## PF3D7_1027100 – U3 small nucleolar ribonucleoprotein protein MPP10, putative in Plasmodium falciparum [Q8IJD2]

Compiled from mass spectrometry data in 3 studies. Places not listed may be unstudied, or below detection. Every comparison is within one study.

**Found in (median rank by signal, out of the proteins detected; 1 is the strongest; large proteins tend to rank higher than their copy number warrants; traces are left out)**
• asexual blood stage (Plasmodium falciparum with Homo sapiens) — rank 1700 of 5900 (1 study)
• cultured cells — rank 1600 of 3800 (2 studies, 830 to 2300)
• gametocytes — rank 1800 of 4300 (1 study)

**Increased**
• GID2 knockout vs wild type, in Plasmodium falciparum parasites in cultured human red blood cells, whole cell lysate: 1.7× (n=5)